== APZ42_019997 Glutathione S-transferase S1 in Daphnia magna ==

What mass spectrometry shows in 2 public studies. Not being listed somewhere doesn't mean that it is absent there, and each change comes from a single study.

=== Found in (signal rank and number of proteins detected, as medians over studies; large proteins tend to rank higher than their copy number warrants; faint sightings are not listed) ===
• gut — rank 240 of 5000 (1 study)
• whole body — rank 500 of 4400 (1 study)
• whole organism — rank 530 of 2300 (1 study)